Mus musculus RNA-binding motif, single-stranded-interacting protein 2 (Rbms2) [Q8VC70]

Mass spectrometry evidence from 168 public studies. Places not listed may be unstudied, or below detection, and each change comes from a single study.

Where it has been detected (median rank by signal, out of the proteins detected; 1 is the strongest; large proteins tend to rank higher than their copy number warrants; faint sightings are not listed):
orthotopic ovarian tumor | rank 390 of 930 (1 study)
hepatoma cells | rank 1200 of 8600 (1 study)
pancreatic cancer cells | rank 1200 of 7100 (1 study)
MEF cells | rank 1100 of 5100 (1 study)
Pfa1 cells | rank 980 of 4100 (1 study)
tenocytes | rank 1300 of 6200 (1 study)
liver sinusoidal endothelial cells | rank 1400 of 6500 (1 study)
Pfa1 embryonic fibroblasts | rank 1100 of 2800 (1 study)
mammary tumor cells | rank 1200 of 2700 (1 study)
embryonic fibroblasts | rank 1700 of 5500 (23 studies, middle half 1300 to 2000)
skin fibroblasts | rank 1700 of 5400 (1 study)
ovary | rank 2100 of 7900 (1 study)
fibroblasts | rank 1900 of 6400 (2 studies, 1100 to 2800)
glomerulus | rank 1900 of 6200 (4 studies, 960 to 4900)
granulosa cells | rank 1500 of 3200 (1 study)
CLU177 cells | rank 1700 of 4100 (1 study)
mIMCD-3 cells | rank 1900 of 5100 (2 studies, 1800 to 2000)
retinal progenitor cells | rank 1900 of 4700 (1 study)
TtT/GF cells | rank 1300 of 2000 (1 study)
pluripotent stem cells | rank 2400 of 7000 (1 study)
NIH-3T3 cells | rank 2000 of 4900 (7 studies, 1000 to 3200)
bEnd.3 cells | rank 2200 of 5300 (2 studies, 1700 to 2700)
colon | rank 2600 of 7400 (2 studies, 2100 to 3100)
MPC3 cells | rank 1500 of 2500 (1 study)
renal proximal tubule cells | rank 1400 of 2000 (1 study)
podocytes | rank 2400 of 5500 (2 studies, 2100 to 2600)
cancer-associated fibroblasts | rank 2400 of 5500 (1 study)
calvarial osteoblasts | rank 2200 of 4800 (1 study)
Hepa 1-6 cells | rank 2500 of 6100 (2 studies, 1700 to 3300)
gonadal adipose tissue | rank 2600 of 6400 (1 study)
skeletal muscle | rank 2900 of 7500 (2 studies, 2100 to 3700)
NCU10K cells | rank 2000 of 3600 (1 study)
lung fibroblasts | rank 2800 of 7100 (1 study)
cardiac outflow tract | rank 2700 of 6200 (1 study)
B16-F10 cells | rank 2900 of 7400 (1 study)
subcutaneous adipose tissue | rank 2800 of 6200 (2 studies, 2500 to 3000)
ML-1 cells | rank 3000 of 7000 (1 study)
C2C12 cells | rank 2800 of 6100 (2 studies, 1300 to 4300)
muscle stem cells | rank 2800 of 5900 (2 studies, 2400 to 3100)
aorta | rank 2600 of 4800 (1 study)
sciatic nerve | rank 3100 of 6800 (2 studies, 2100 to 4100)
GT1-7 cells | rank 2300 of 3700 (1 study)
pericytes | rank 2700 of 5000 (1 study)
stomach | rank 3400 of 8000 (2 studies, 2800 to 4100)
right ventricle | rank 2700 of 4900 (1 study)
adipose tissue | rank 3100 of 6500 (1 study)
glomeruli | rank 3800 of 9700 (1 study)
heart | rank 2900 of 5700 (4 studies, 2500 to 3600)
visceral adipose tissue | rank 3100 of 6300 (2 studies, 2700 to 3500)
glomerular endothelial cells | rank 2500 of 4000 (1 study)
spleen | rank 3600 of 8300 (3 studies, 3500 to 3900)
embryonic stem cells | rank 3000 of 5700 (13 studies, middle half 2800 to 3400)
testis | rank 4000 of 9600 (2 studies, 2600 to 5300)
E0771 cells | rank 3200 of 6000 (1 study)
CD8+ T cells | rank 3600 of 7700 (2 studies, 2700 to 4500)
lung | rank 3400 of 7000 (9 studies, middle half 1800 to 4800)
neural stem cells | rank 3300 of 6200 (2 studies, 2000 to 4500)
spinal cord stem cell cultures | rank 3700 of 7700 (1 study)
heart left ventricle | rank 3000 of 5000 (1 study)
LLC cells | rank 3200 of 5500 (1 study)
C2C12 myotubes | rank 3100 of 5400 (2 studies, 2600 to 3700)
primary myoblasts | rank 3300 of 6000 (1 study)
subcutaneous white adipose tissue | rank 3400 of 5900 (2 studies, 2700 to 4000)
brain endothelial cells | rank 3300 of 5500 (3 studies, 1800 to 4700)
colon epithelial cells | rank 3000 of 4700 (1 study)
spinal cord neural stem cells | rank 3200 of 5400 (1 study)
brown adipose tissue | rank 3300 of 5700 (4 studies, 2200 to 4200)
embryo | rank 3300 of 5400 (2 studies, 3100 to 3400)
kidney medullary cells | rank 2900 of 4200 (1 study)
left ventricle | rank 3300 of 5200 (2 studies, 2700 to 3800)
gonadal white adipocytes | rank 4000 of 7600 (1 study)
kidney | rank 3800 of 6700 (4 studies, 2700 to 4600)
anterior presomitic mesoderm | rank 4000 of 7500 (1 study)
epididymal white adipose tissue | rank 3200 of 4800 (1 study)
head | rank 3600 of 5800 (1 study)
cortical astrocytes | rank 3800 of 6500 (1 study)
thoracic aorta | rank 4200 of 7900 (1 study)
paw skin | rank 4000 of 6900 (2 studies, 3800 to 4200)
LM3 cells | rank 3700 of 5800 (1 study)
pancreas | rank 4300 of 7400 (2 studies, 3300 to 5400)
CGR8 cells | rank 3900 of 6000 (1 study)
gastruloids | rank 3800 of 5500 (1 study)
B16 cells | rank 3900 of 5600 (1 study)
embryo head | rank 4500 of 7400 (1 study)
somites | rank 4800 of 7500 (1 study)
liver | rank 4900 of 7700 (6 studies, 3500 to 5800)
posterior presomitic mesoderm | rank 4800 of 7400 (1 study)
mast cells | rank 4600 of 6600 (1 study)
spermatogonia | rank 4800 of 7300 (1 study)
bone marrow-derived macrophages | rank 5300 of 7800 (1 study)
kidney glomerulus | rank 5700 of 8800 (1 study)
brain | rank 6500 of 9400 (1 study)

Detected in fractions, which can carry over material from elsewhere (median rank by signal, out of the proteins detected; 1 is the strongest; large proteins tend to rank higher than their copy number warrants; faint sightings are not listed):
Engelbreth-Holm-Swarm sarcoma, extracellular matrix | rank 280 of 1600 (1 study)
iKras PDAC cells, RNA-bound proteins (OOPS interface) | rank 400 of 2200 (1 study)

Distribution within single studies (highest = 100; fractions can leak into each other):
subcutaneous white adipose tissue 100, gonadal adipose tissue 99, lung 73, heart 51, down to kidney 29
fractions of neural stem cells: cytosol 100, whole 61, nucleus 36

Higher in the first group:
mouse oocytes and preimplantation embryos; 8-cell embryo vs 4-cell embryo: quantified only in 8-cell (n=3)
primary CD4+ T cells from mice transduced with an empty vector; CD3/CD28 activation for 48 h vs non-stimulated, empty vector: 2× (n=4)
mouse embryonic stem cells (E14TG2a) differentiated towards epiblast-like cells; 24 h of epiblast-like cell induction vs untreated: 1.8× (n=4)
mouse embryonic stem cells (E14TG2a) differentiated towards epiblast-like cells; 48 h of epiblast-like cell induction vs untreated: 2× (n=4)
46C mouse embryonic stem cells; 2i + LIF medium vs serum + LIF medium: 1.8× (n=2)
heart tissue of mice; Barth syndrome model vs wild type, both given solvent: quantified only in Barth model (n=3)
intestinal epithelial cells isolated from the colon of mice; wild-type Citrobacter rodentium infection vs uninfected: 1.5× (n=2)
liver of male C57BL/6 mice; CCl4 vs olive oil control: 1.9× (n=3)
liver of mice; liver-specific Lonp1 knockout vs wild type: 1.8× (n=3)
cytoplasmic fraction of livers from 3-month-old C57BL/6 mice; hepatocyte-specific Atg7 knockout vs control: 5.7×
oocytes isolated from mouse ovaries; postnatal day 15 vs day 10: 3.7× (n=6)

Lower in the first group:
splenic follicular B cells from mice, sorted and activated in culture with anti-IgM and IL-4 for 24 h; Myc knockout vs control: 2.8× (n=3)
cultured dorsal root ganglion explants of adult wild-type mice; oxaliplatin (50 uM, 48 h) vs vehicle: 1.9× (n=4)
cultured dorsal root ganglion explants of adult wild-type mice; oxaliplatin (25 uM, 48 h) vs vehicle: 1.6× (n=4)
mouse embryonic stem cell-derived gastruloids; 48 h vs 0 h: 1.6× (n=3)
medium conditioned for 24 h by gonadal white adipose tissue adipocytes from high-fat-diet-fed mice; medium from Atg7 knockout adipocytes vs medium from wild type adipocytes, both on high-fat diet: 1.8× (n=4)
mouse Hepa1-6 hepatoma cells; 6-AN/Cys@ZIF-8 (24 h) vs untreated: 1.6× (n=4)
mouse HL-1 cardiomyocyte cells; hypoxia (10% O2) 48 h vs normoxia: 1.7× (n=3)
kidney of C57BL/6J mice; 4 weeks vs 1 week of age: 2.3× (n=10)
liver of male C57BL/6 mice; NPLC0393 vs no NPLC0393, both with CCl4: 1.8× (n=3)
mouse embryonic fibroblast (MEF) cells; osmotic stress (sucrose 450 mosm/L, 24 h) vs control medium, both mock transfected: 2.6× (n=5)
mouse embryonic fibroblast (MEF) cells; osmotic stress (sucrose 450 mosm/L, 24 h) vs control medium, both Bpgm knockdown: 2.2× (n=5)
NIH 3T3 mouse fibroblasts embedded in 3D collagen type I matrices; stiff vs soft collagen matrix, both in anoxia: 3.2× (n=3)
oocytes isolated from mouse ovaries; postnatal day 21 vs day 15: 2.7× (n=6)

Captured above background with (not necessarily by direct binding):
RNA-bound peptides from brain cells of 12-week-old wild-type and R6/2 Huntington's disease model mice; UV cross-linked vs non-cross-linked, R6/2 model: quantified only in HD UV (n=5)
anti-GR ChIP pull-downs from mouse embryonic fibroblasts; anti-GR pull-down vs IgG pull-down, in wild-type cells: quantified only in wild-type GR (n=3)
anti-FLAG pull-downs from Eif4a2-knockout mouse embryonic stem cells; FLAG-Eif4a2 isoform 1 pull-down vs empty FLAG vector: quantified only in Eif4a2 iso1 (n=3)
streptavidin pull-downs of biotinylated proteins from mouse im-PSC-C2 pancreatic fibroblasts; BirA*-TRIP6 proximity labelling vs BirA* alone: quantified only in TRIP6 bait (n=3)
oligo-dT pull-downs of mRNA-bound proteins from mouse mIMCD-3 cells; UV-crosslinked vs non-crosslinked oligo-dT pull-down, normoxia: quantified only in normoxia crosslinked (n=4)
co-immunoprecipitations from mouse N2A cells expressing HA-tagged human SFPQ variants or empty vector; wild-type SFPQ pull-down vs empty vector: 5.7× (n=4)
co-immunoprecipitations from mouse N2A cells expressing HA-tagged human SFPQ variants or empty vector; altSFPQ pull-down vs empty vector: 4.9× (n=4)
co-immunoprecipitations from mouse N2A cells expressing HA-tagged human SFPQ variants or empty vector; NLS-truncated SFPQ pull-down vs empty vector: 5.1× (n=4)
co-immunoprecipitations from mouse N2A cells expressing HA-tagged human SFPQ variants or empty vector; wild-type SFPQ pull-down vs empty vector, both under oxidative stress: 3.1× (n=4); this study has 2 more such comparisons
nucleic acid affinity pull-downs from lysates of mouse RAW 264.7 macrophages; 5' triphosphate ssRNA vs 5' hydroxyl ssRNA: 6.9× (n=4)
nucleic acid affinity pull-downs from lysates of mouse RAW 264.7 macrophages; 5' triphosphate dsRNA vs 5' hydroxyl dsRNA: quantified only in dsRNA-PPP (n=4)
nucleic acid affinity pull-downs from lysates of mouse RAW 264.7 macrophages; 5' cap0 dsRNA vs 5' hydroxyl dsRNA: quantified only in dsRNA-CAP0 (n=4)

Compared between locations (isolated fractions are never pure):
mouse neural stem cells; nucleus vs whole cell input: 1.7× lower (n=4)
mouse neural stem cells; nucleus vs cytosol: 2.8× lower (n=4)

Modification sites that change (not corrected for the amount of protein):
S108 phosphorylation (Q8VC70): ULK1/ULK2 double knockout mouse embryonic fibroblasts; HBSS starvation (1 h) vs fed DMEM, in ULK1-re-expressing cells: 2× higher (n=5)
S33 phosphorylation (Q8VC70): mouse 3T3-L1 adipocytes differentiated in culture; insulin (100 nM, 10 min) vs no insulin, in dexamethasone-treated cells: 1.7× higher (n=4)
S33 phosphorylation (Q8VC70): mouse 3T3-L1 adipocytes differentiated in culture; insulin (100 nM, 10 min) vs no insulin, in MPQ-treated cells: 1.6× higher (n=4)
S33 phosphorylation (Q8VC70): mouse 3T3-L1 adipocytes differentiated in culture; dexamethasone vs untreated, both insulin-stimulated: 4.7× higher (n=4)
S33 phosphorylation (Q8VC70): mouse 3T3-L1 adipocytes differentiated in culture; dexamethasone vs untreated, both unstimulated: 4.1× higher (n=4)
S33 phosphorylation (Q8VC70): Erk1-knockout, Erk2-null mouse embryonic stem cells expressing analogue-sensitive Erk2 Q103A and inducible cRAF-ErT2; 4OHT induction of cRAF-ErT2 (2 h) vs non-induced, both with DMSO: 1.6× higher (n=3)
S33 phosphorylation (Q8VC70): mouse NMuMG mammary epithelial cells stably expressing the indicated construct; Fgfr2 lacking exon 18 overexpression vs GFP: 1.6× higher (n=4)
S41 phosphorylation (Q8VC70): 3T3-L1 adipocytes differentiated in culture from fibroblasts; BCNU and auranofin (2 h) vs untreated, both stimulated with insulin: 1.8× lower (n=4)
T38 phosphorylation (Q8VC70): 3T3-L1 adipocytes differentiated in culture from fibroblasts; BCNU and auranofin (2 h) vs untreated, both without insulin: 3.3× lower (n=4)
T38 phosphorylation (Q8VC70): 3T3-L1 adipocytes differentiated in culture from fibroblasts; BCNU and auranofin (2 h) vs untreated, both stimulated with insulin: 4.4× lower (n=4)
T38 phosphorylation (Q8VC70): mouse 3T3-L1 adipocytes differentiated in culture; insulin (100 nM, 10 min) vs no insulin, in control cells: 1.7× lower (n=6)
T38 phosphorylation (Q8VC70): mouse 3T3-L1 adipocytes differentiated in culture; chronic insulin vs untreated, both insulin-stimulated: 2.7× higher (n=4)
T38 phosphorylation (Q8VC70): mouse 3T3-L1 adipocytes differentiated in culture; dexamethasone vs untreated, both insulin-stimulated: 5.7× higher (n=4)
T38 phosphorylation (Q8VC70): mouse 3T3-L1 adipocytes differentiated in culture; antimycin A vs untreated, both insulin-stimulated: 1.8× lower (n=4)
T38 phosphorylation (Q8VC70): mouse 3T3-L1 adipocytes differentiated in culture; dexamethasone vs untreated, both unstimulated: 4× higher (n=4)